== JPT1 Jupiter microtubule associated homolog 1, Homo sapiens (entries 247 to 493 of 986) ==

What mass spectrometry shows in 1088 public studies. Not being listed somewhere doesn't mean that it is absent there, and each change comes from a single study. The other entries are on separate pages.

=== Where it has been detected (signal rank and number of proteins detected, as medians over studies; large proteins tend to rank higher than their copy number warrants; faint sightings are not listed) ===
* SUIT-2 cells	rank 690 of 2300 (2 studies, 440 to 930)
* SK-OV-3 cells	rank 840 of 3400 (6 studies, 73 to 2800)
* A-498 cells	rank 1100 of 5300 (2 studies, 610 to 1500)
* Caco-2 cells	rank 1000 of 5200 (5 studies, 850 to 2000)
* NIH:OVCAR-3 cells	rank 1000 of 4900 (1 study)
* luminal progenitor cells	rank 1100 of 5800 (1 study)
* dermal lymphatic endothelial cells	rank 1000 of 4600 (1 study)
* OCI cells	rank 790 of 2900 (1 study)
* U-87 MG cells	rank 1100 of 5200 (2 studies)
* NCI-H1650 cells	rank 860 of 3300 (1 study)
* glioblastoma tumor	rank 830 of 3100 (1 study)
* myoblasts	rank 770 of 2700 (2 studies, 430 to 1100)
* lung microvascular endothelial cells	rank 1000 of 4600 (1 study)
* C1R cells	rank 710 of 2200 (1 study)
* SK-N-SH cells	rank 860 of 3300 (1 study)
* olfactory neuroepithelial cells	rank 820 of 2900 (1 study)
* iPSC-derived neural stem cells	rank 580 of 1500 (1 study)
* HFF-1 cells	rank 1000 of 4700 (4 studies, 750 to 1900)
* HCT-15 cells	rank 1200 of 5900 (2 studies, 210 to 2100)
* iPSC-derived neural stem cells (Homo sapiens with Zika virus)	rank 590 of 1500 (1 study)
* bone marrow reticulocytes	rank 640 of 1700 (1 study)
* EOL-1 cells	rank 1200 of 5900 (1 study)
* SQ20B cells	rank 880 of 3200 (1 study)
* Expi293F cells	rank 900 of 3400 (1 study)
* pancreatic ductal adenocarcinoma xenograft (Homo sapiens with Mus musculus)	rank 830 of 2800 (1 study)
* pancreatic cancer cell lines	rank 930 of 3500 (1 study)
* SKM-1 cells	rank 1200 of 6000 (1 study)
* JeKo-1 cells	rank 1200 of 5500 (1 study)
* SGBS preadipocytes	rank 800 of 2600 (1 study)
* embryonic stem cells	rank 1300 of 7100 (6 studies, 560 to 2000)
* OKF6/TERT1 cells	rank 1000 of 4100 (1 study)
* SK-N-SH cells (Homo sapiens with Japanese encephalitis virus)	rank 900 of 3200 (1 study)
* brain organoids (Homo sapiens with Oropouche virus)	rank 1100 of 5200 (1 study)
* SUIT-2.028 cells	rank 660 of 1700 (1 study)
* SEM cells	rank 1400 of 8100 (1 study)
* CD8+ T cells	rank 710 of 2000 (2 studies, 440 to 980)
* RS4;11 cells	rank 1200 of 5800 (1 study)
* iPSC-derived neural cells	rank 1500 of 8300 (1 study)
* SK-N-SH cells (Homo sapiens with West Nile virus)	rank 920 of 3200 (1 study)
* HSC-6 cells	rank 920 of 3200 (1 study)
* Huh7 cells (Homo sapiens with Poliovirus)	rank 690 of 1800 (1 study)
* MM.1S cells	rank 1200 of 5600 (8 studies, middle half 970 to 2900)
* iPSC-derived neural stem cells (Homo sapiens with Dengue virus)	rank 630 of 1500 (1 study)
* HPNE cells	rank 1200 of 4900 (1 study)
* cerebral organoids	rank 1200 of 5400 (7 studies, 460 to 2800)
* monocytes	rank 960 of 3400 (2 studies, 740 to 1200)
* HK-2 cells (Homo sapiens with Severe acute respiratory syndrome coronavirus 2)	rank 1100 of 4300 (1 study)
* T-ALL cells	rank 1100 of 4800 (2 studies, 320 to 2000)
* jejunal mucosa	rank 1300 of 6400 (1 study)
* PLB-985 cells	rank 1300 of 5900 (1 study)
* colorectal adenoma	rank 1200 of 5200 (2 studies, 600 to 1800)
* pancreatic cancer cells	rank 1400 of 7000 (2 studies, 1300 to 1500)
* HaCaT cells (Homo sapiens with Human alphaherpesvirus 1)	rank 1300 of 5800 (1 study)
* HFFF-TERT fibroblasts (Homo sapiens with Human betaherpesvirus 5)	rank 1500 of 7800 (1 study)
* glioblastoma primary cells	rank 950 of 3200 (1 study)
* CFPAC-1 cells	rank 790 of 2200 (2 studies, 610 to 960)
* induced regulatory T cells	rank 1000 of 3500 (1 study)
* Hs68 cells	rank 580 of 1200 (1 study)
* skin fibroblasts	rank 1100 of 4100 (7 studies, 630 to 2300)
* glioma stem cells	rank 1600 of 8500 (2 studies, 190 to 3000)
* cortical organoids	rank 1200 of 4800 (5 studies, 110 to 2200)
* CuFi-5 cells	rank 1000 of 3700 (1 study)
* neutrophils	rank 950 of 3000 (4 studies, 410 to 1600)
* leukemic stem/progenitor cells	rank 1500 of 7800 (1 study)
* A375 cells	rank 1300 of 5800 (15 studies, middle half 800 to 1800)
* ovarian tumor	rank 1500 of 7300 (3 studies, 1000 to 2700)
* BEAS-2B cells	rank 1200 of 5100 (2 studies, 290 to 2200)
* peripheral blood mononuclear cells	rank 1400 of 6300 (3 studies, 850 to 2300)
* urothelial tumor cells	rank 1100 of 3700 (1 study)
* uterine fluid	rank 860 of 2400 (1 study)
* KGN cells	rank 1100 of 4100 (3 studies, 740 to 1200)
* epidermis of skin equivalent	rank 1100 of 3700 (1 study)
* LN-18 cells	rank 840 of 2300 (1 study)
* Ishikawa cells	rank 1100 of 3900 (1 study)
* reticulocytes	rank 610 of 1200 (1 study)
* iPSC-derived neuronal cells	rank 1600 of 7600 (1 study)
* hippocampal graft (Homo sapiens with Mus musculus)	rank 1600 of 7600 (1 study)
* pluripotent stem cells	rank 1300 of 5600 (1 study)
* A549 cells (Homo sapiens with Influenza A virus)	rank 1500 of 7100 (4 studies, 570 to 3500)
* 451Lu cells	rank 1100 of 4000 (1 study)
* T-REx-293 cells	rank 1500 of 7100 (2 studies, 1100 to 1900)
* THP-1 macrophages	rank 1300 of 4900 (5 studies, 870 to 2000)
* NB1 cells	rank 1600 of 8300 (2 studies, 760 to 2500)
* ML-2 cells	rank 1400 of 5800 (1 study)
* triple-negative breast cancer cells	rank 860 of 2300 (1 study)
* induced hepatocytes	rank 1400 of 5900 (1 study)
* myoblasts (Homo sapiens with Zika virus)	rank 1000 of 3300 (1 study)
* H441 cells	rank 1600 of 7600 (3 studies, 710 to 1900)
* SW480 and SW620 cells	rank 1100 of 3700 (1 study)
* dermal interstitial fluid	rank 540 of 900 (1 study)
* glioblastoma stem cells	rank 1100 of 3400 (1 study)
* mesenchymal stem cells	rank 1300 of 5400 (2 studies, 880 to 1800)
* HFF-1 cells (Homo sapiens with Monkeypox virus)	rank 1000 of 3000 (1 study)
* CD34+ hematopoietic stem/progenitor cells	rank 1500 of 7000 (1 study)
* A549-ACE2 cells (Homo sapiens with Severe acute respiratory syndrome coronavirus 2)	rank 1300 of 5400 (2 studies, 280 to 2400)
* TT cells	rank 1600 of 8100 (1 study)
* lymphoblastoid cells	rank 1100 of 3600 (2 studies, 810 to 1400)
* AsPC-1 cells	rank 1200 of 4000 (3 studies, 850 to 1300)
* Burkitt lymphoma tumor	rank 1300 of 4900 (1 study)
* H1792 cells	rank 990 of 2900 (1 study)
* SK-N-SH cells (Homo sapiens with Severe acute respiratory syndrome coronavirus 2)	rank 1300 of 4600 (1 study)
* bronchoalveolar lavage fluid (Homo sapiens with Severe acute respiratory syndrome coronavirus 2)	rank 500 of 720 (1 study)
* conventional CD4+ T cells	rank 1000 of 3000 (1 study)
* perirhinal cortex	rank 1300 of 4900 (1 study)
* CD8+ T cell clones	rank 1000 of 2800 (1 study)
* thymus	rank 1000 of 3100 (1 study)
* MDA-MB-468 cells	rank 1400 of 5600 (5 studies, 740 to 3000)
* RD cells	rank 1600 of 7700 (2 studies, 1100 to 2200)
* SK-MEL-2 cells	rank 1500 of 6600 (1 study)
* leukocytes	rank 560 of 880 (1 study)
* mobilized peripheral blood CD34+ cells	rank 1700 of 8300 (1 study)
* 143B cells	rank 1300 of 4500 (1 study)
* H226 cells	rank 1100 of 3100 (1 study)
* dorsolateral prefrontal cortex	rank 1000 of 2800 (1 study)
* trophectoderm stem cells	rank 1000 of 3000 (1 study)
* prostate tumor xenograft	rank 740 of 1500 (1 study)
* Huh7 cells (Homo sapiens with Dengue virus)	rank 820 of 1800 (1 study)
* HEL92.1.7 cells	rank 1500 of 5800 (1 study)
* small intestine epithelium	rank 570 of 890 (1 study)
* PEO1 cells	rank 1500 of 6300 (1 study)
* coronary artery endothelial cells	rank 1200 of 3900 (4 studies, 720 to 2400)
* umbilical cord blood	rank 900 of 2200 (1 study)
* MEL202 R625G-DEG cells	rank 1700 of 7900 (1 study)
* adipose-derived stem cells	rank 1100 of 3100 (1 study)
* hESC-derived organoids	rank 1600 of 7200 (1 study)
* pancreatic ductal adenocarcinoma cells	rank 740 of 1400 (1 study)
* A549-ACE2 cells	rank 1400 of 5400 (2 studies, 300 to 2600)
* 2102Ep cells	rank 1100 of 3200 (1 study)
* OCI-AML2 cells	rank 1400 of 5200 (2 studies, 1200 to 1600)
* SiHa cells	rank 740 of 1400 (1 study)
* PNT1A cells	rank 1400 of 5300 (1 study)
* esophagus	rank 1500 of 5800 (3 studies, 290 to 2100)
* ME-1 cells	rank 1500 of 5800 (1 study)
* organotypic epidermis	rank 1600 of 6700 (1 study)
* U937 cells	rank 1400 of 5400 (6 studies, 560 to 2400)
* HPAC cells	rank 970 of 2400 (3 studies, 340 to 1100)
* oral squamous cell carcinoma	rank 1300 of 4600 (1 study)
* cortical plate	rank 1000 of 2600 (1 study)
* CD3+ T cells	rank 1100 of 3100 (1 study)
* GP2d cells	rank 1600 of 6200 (1 study)
* 22Rv1 cells	rank 1400 of 5100 (8 studies, middle half 830 to 1800)
* Huh7 cells (Homo sapiens with Severe acute respiratory syndrome coronavirus 2)	rank 1500 of 5900 (2 studies, 1400 to 1700)
* MDA-MB-231 cells	rank 1300 of 4300 (36 studies, middle half 760 to 1900)
* fibroblasts	rank 1700 of 6800 (5 studies, 1100 to 2300)
* JHOC-5 cells	rank 1700 of 6900 (2 studies, 1000 to 2300)
* Huh7 cells (Homo sapiens with Zika virus)	rank 860 of 1800 (1 study)
* NUGC-4 cells	rank 980 of 2300 (1 study)
* SUM159PT cells	rank 1500 of 5600 (6 studies, 580 to 3300)
* intrahepatic cholangiocarcinoma cell lines	rank 1100 of 2700 (1 study)
* SCC61 cells	rank 1200 of 3300 (1 study)
* iPSC-derived cardiomyocytes	rank 1600 of 6000 (5 studies, 500 to 2800)
* PL-21 cells	rank 1600 of 5700 (1 study)
* medulloblastoma	rank 1800 of 7700 (2 studies, 1500 to 2100)
* 293T cells (Homo sapiens with Severe acute respiratory syndrome coronavirus 2)	rank 1800 of 7600 (1 study)
* NCI-H23 cells	rank 1500 of 5400 (2 studies, 320 to 2700)
* CA1 region of hippocampus	rank 1500 of 5300 (1 study)
* podocytes	rank 1000 of 2400 (1 study)
* Patu-T cells	rank 1100 of 2800 (1 study)
* HL-60 cells	rank 1500 of 5400 (5 studies, 640 to 1800)
* AC16 cells (Homo sapiens with Severe acute respiratory syndrome coronavirus 2)	rank 1400 of 4400 (1 study)
* trophoblast stem cells	rank 1500 of 5200 (2 studies, 1200 to 1800)
* Calu-3 cells	rank 1800 of 7400 (2 studies, 600 to 3000)
* ascending colon	rank 1000 of 2300 (1 study)
* AMO-1 cells	rank 1300 of 3900 (2 studies, 1300 to 1400)
* memory T cells	rank 1600 of 5500 (1 study)
* NB4 cells	rank 1500 of 4900 (2 studies, 1100 to 1900)
* entorhinal cortex	rank 1500 of 4800 (1 study)
* cerebral cortex	rank 1600 of 5500 (5 studies, 300 to 2900)
* gastric cancer cell lines	rank 1900 of 7500 (1 study)
* WaGa cells (Homo sapiens with Merkel cell polyomavirus)	rank 1400 of 4200 (1 study)
* SK-HEP-1 cells	rank 1300 of 3600 (1 study)
* MOLT-4 cells	rank 1600 of 5600 (2 studies, 1200 to 2100)
* cultured breast cell line	rank 1800 of 6900 (1 study)
* H292 cells	rank 900 of 1700 (1 study)
* IMR-90 cells	rank 1900 of 7500 (1 study)
* ovarian clear cell carcinoma cells	rank 1700 of 6100 (1 study)
* acute myeloid leukemia cells	rank 1500 of 4300 (1 study)
* Calu-3 cells (Homo sapiens with Severe acute respiratory syndrome coronavirus 2)	rank 1900 of 7400 (4 studies, 560 to 2200)
* enteroids	rank 1800 of 6300 (1 study)
* dermal microvascular endothelial cells	rank 1800 of 6700 (2 studies, 1100 to 2600)
* SCC13 cells	rank 1500 of 4400 (1 study)
* RPMI-8226 cells	rank 1800 of 6200 (2 studies, 1100 to 2400)
* hippocampus	rank 1500 of 4100 (4 studies, 860 to 1500)
* brain	rank 1500 of 4500 (4 studies, 670 to 3300)
* PeTa cells	rank 1400 of 3700 (1 study)
* IGROV1 cells	rank 1600 of 5200 (1 study)
* NCI-H929 cells	rank 2100 of 8500 (1 study)
* 1321N1 cells	rank 2400 of 11000 (1 study)
* tumor pericytes	rank 1700 of 5600 (1 study)
* premotor cortex	rank 1400 of 3700 (1 study)
* urothelial tumoroids	rank 1400 of 3800 (1 study)
* lung	rank 1700 of 5800 (5 studies, 480 to 3400)
* Huh-7 Lunet cells	rank 1200 of 2700 (1 study)
* pancreas	rank 1800 of 6200 (1 study)
* HFE cells	rank 950 of 1700 (1 study)
* 293T cells	rank 1700 of 5400 (2 studies, 1600 to 1800)
* KYSE-270 cells	rank 2100 of 8300 (1 study)
* THP-1 cells	rank 1700 of 5100 (13 studies, middle half 860 to 2200)
* A549 cells (Homo sapiens with Simian adenovirus Y25 with Severe acute respiratory syndrome coronavirus 2)	rank 1900 of 6400 (1 study)
* ACH-3P cells	rank 1200 of 2600 (1 study)
* iPSC-derived neurons	rank 1900 of 6600 (5 studies, 170 to 3100)
* type 1 skeletal muscle fibers	rank 1000 of 1900 (1 study)
* Capan-2 cells	rank 1200 of 2400 (3 studies, 640 to 1400)
* medulloblastoma tumor	rank 2200 of 8300 (1 study)
* PSN1 cells	rank 2200 of 8900 (1 study)
* HFFF2 cells (Homo sapiens with Human betaherpesvirus 5)	rank 2000 of 6800 (1 study)
* A549-hACE2 cells	rank 2000 of 6700 (1 study)
* MKN cells	rank 1100 of 2200 (1 study)
* HepG2 cells	rank 1900 of 6400 (18 studies, middle half 1200 to 2500)
* UM-UC-3 cells	rank 1700 of 5200 (1 study)
* CD4+CCR6+ T cells	rank 1700 of 5000 (1 study)
* THP-1 cells (Homo sapiens with Semliki Forest virus)	rank 1700 of 4900 (1 study)
* type 2 skeletal muscle fibers	rank 1100 of 1900 (1 study)
* esophageal epithelium	rank 1200 of 2500 (1 study)
* iPSC-derived cortical neurons	rank 1800 of 5500 (2 studies, 490 to 3100)
* SaOS-2 cells	rank 1800 of 5400 (2 studies, 1700 to 1900)
* ReN-derived astrocytes	rank 1200 of 2300 (1 study)
* HMEC-1 cells	rank 1400 of 3300 (1 study)
* testis	rank 1900 of 5700 (1 study)
* meibomian gland carcinoma cells	rank 1500 of 3800 (1 study)
* iPSC-derived microglia	rank 1600 of 4300 (2 studies, 1400 to 1800)
* fibroblasts (Homo sapiens with human cytomegalovirus)	rank 2000 of 6600 (1 study)
* epidermal keratinocytes	rank 1300 of 2600 (2 studies, 260 to 2300)
* iPSC-derived podocytes	rank 1500 of 3400 (1 study)
* kidney organoids	rank 1600 of 3800 (2 studies, 880 to 2300)
* A431 cells	rank 2300 of 8000 (2 studies, 590 to 3900)
* A549-hACE2 cells (Homo sapiens with Severe acute respiratory syndrome coronavirus 2)	rank 2100 of 6700 (1 study)
* breast cell lines	rank 1200 of 2300 (1 study)
* AML cells	rank 1900 of 5400 (2 studies, 1100 to 2700)
* cytotrophoblast progenitor cells	rank 1400 of 2900 (1 study)
* U1 cells (Homo sapiens with Human immunodeficiency virus 1)	rank 2100 of 6400 (1 study)
* PC-3 and PC-3M cells	rank 1300 of 2600 (1 study)
* NALM-6 cells	rank 2400 of 8100 (1 study)
* HFF-1 cells (Homo sapiens with Human betaherpesvirus 5)	rank 1900 of 5100 (1 study)
* MRC-5 cells	rank 1800 of 4700 (2 studies, 820 to 2800)
* SU.86.86 cells	rank 2300 of 7900 (1 study)
* substantia nigra	rank 1900 of 5000 (2 studies, 1400 to 2300)
* MCF7 and T47D cells	rank 2300 of 7400 (1 study)
* HT-1080 cells	rank 1900 of 5000 (5 studies, 810 to 3200)
* A549 cells (Homo sapiens with Human adenovirus C serotype 5)	rank 2000 of 5600 (1 study)
* Caco-2 cells (Homo sapiens with Severe acute respiratory syndrome coronavirus 2)	rank 1900 of 5100 (4 studies, 1100 to 2300)
* SNU-C5 cells (Homo sapiens with Escherichia coli)	rank 2600 of 9100 (1 study)
* SNU-C5 cells	rank 2400 of 8000 (1 study)
* Ewing sarcoma xenograft tumors (Homo sapiens with Mus musculus)	rank 2000 of 5600 (1 study)
* BxPC-3 cells	rank 1600 of 3300 (3 studies, 460 to 1700)
* cultured cancer cells	rank 2500 of 8300 (1 study)
* glioblastoma cells	rank 2300 of 7200 (3 studies, 310 to 3500)